# Saccharomyces cerevisiae SPB1, 27S pre-rRNA (guanosine(2922)-2'-O)-methyltransferase

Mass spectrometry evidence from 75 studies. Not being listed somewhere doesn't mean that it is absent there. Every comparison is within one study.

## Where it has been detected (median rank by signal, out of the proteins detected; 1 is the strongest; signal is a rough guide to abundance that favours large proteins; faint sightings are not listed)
cultured cells; #1100 of 3400 (62 studies, middle half 960 to 1600)

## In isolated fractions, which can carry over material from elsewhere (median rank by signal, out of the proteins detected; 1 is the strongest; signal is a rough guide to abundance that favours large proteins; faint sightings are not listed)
cultured cells, carbonate-washed membranes; #270 of 2900 (1 study)
cultured cells, ribosomes; #260 of 1900 (1 study)
cultured cells, chromatin; #490 of 4300 (2 studies, 400 to 580)
cultured cells, nucleus; #440 of 3400 (2 studies, 370 to 510)
cultured cells, pellet fraction (high molecular weight complexes); #220 of 830 (1 study)
cultured cells, 78,000 g pellet; #420 of 2800 (1 study)
cultured cells, crude membranes; #520 of 3500 (1 study)
cultured cells, ER membranes, Rtn1 immunoisolation; #440 of 1600 (1 study)
cultured cells, mitochondria; #660 of 3000 (1 study)
cultured cells, soluble fraction; #780 of 2700 (1 study)
cultured cells, insoluble fraction; #870 of 3300 (1 study)
cultured cells, 24,000 g pellet; #980 of 3400 (1 study)

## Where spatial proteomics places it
nucleus; yeast cells

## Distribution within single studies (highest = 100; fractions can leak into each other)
fractions of cultured cells: ER membranes, Rtn1 immunoisolation 100, carbonate-washed membranes 91, crude membranes 52, whole 27
fractions of cultured cells: 78,000 g pellet 100, 24,000 g pellet 43, 1,000 g pellet 36, 6,000 g pellet 33, down to 3,000 g pellet 28

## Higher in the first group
30 min recovery vs YPE growth, wild type [Saccharomyces cerevisiae cells]: 1.6x (n=3)
2 h recovery vs YPE growth, wild type [Saccharomyces cerevisiae cells]: 2.1x (n=3)

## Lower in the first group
tunicamycin (4 h) vs untreated [wild-type Saccharomyces cerevisiae cells grown in SCD medium]: 1.9x (n=4)
tunicamycin (4 h) vs untreated, in rpn4 deletion cells [wild-type Saccharomyces cerevisiae cells grown in SCD medium]: 1.6x (n=4)
46 °C for 30 min vs 25 °C [soluble fraction of Saccharomyces cerevisiae cultures]: 3.7x (n=3)
nitrogen limitation (C/N 30) vs carbon limitation [Saccharomyces cerevisiae chemostat cultures at dilution rate 0.2 per hour]: 1.6x (n=2)
nitrogen limitation (C/N 50) vs carbon limitation [Saccharomyces cerevisiae chemostat cultures at dilution rate 0.2 per hour]: 1.9x (n=2)
nitrogen limitation (C/N 115) vs carbon limitation [Saccharomyces cerevisiae chemostat cultures at dilution rate 0.2 per hour]: 1.9x (n=2)
10 h vs 0 h in sporulation medium [diploid SK1 budding yeast cells]: 1.7x (n=3)
2 ug/ml tunicamycin (3 h) vs untreated [whole-cell homogenate of Saccharomyces cerevisiae (strain SSY122) cells grown in SCD medium]: 1.9x (n=3)
ethanol vs glucose as carbon source, wild type [Saccharomyces cerevisiae cells]: 2.2x (n=4)

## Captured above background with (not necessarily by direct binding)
GFP-Sgt1 pull-down vs GFP alone, at 30 °C [anti-GFP pull-downs from Saccharomyces cerevisiae cells expressing GFP or GFP-Sgt1]: 2.4x (n=4)
Sgo1-6His-3Flag pull-down vs untagged control [affinity purifications of Sgo1-6His-3Flag from Saccharomyces cerevisiae cells arrested in benomyl vs affinity purifications from Saccharomyces cerevisiae cells arrested in benomyl]: 3.9x (n=3)

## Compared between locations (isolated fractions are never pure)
pellet vs supernatant fraction, unstressed [high-speed sedimentation fractions of cross-linked lysate of Saccharomyces cerevisiae cells expressing Myc-tagged Tpk3]: quantified only in pellet unstressed (n=3)
Elo3-isolated ER membranes vs whole cell lysate [Saccharomyces cerevisiae cells expressing Elo3 bait grown in SCD complete medium]: 1.7x higher (n=3)
Rtn1-isolated ER membranes vs whole cell lysate [Saccharomyces cerevisiae cells expressing Rtn1 bait grown in SCD complete medium]: 1.9x higher (n=3)

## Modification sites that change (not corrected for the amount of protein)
S455 phosphorylation (P25582): starvation vs exponential growth [Saccharomyces cerevisiae BY4741 cells]: 2.1x lower (n=2)
T347 phosphorylation (P25582): nitrogen starvation vs exponential growth, wild type [Saccharomyces cerevisiae wild-type cells grown in synthetic dextrose complete medium]: 1.6x higher (n=6)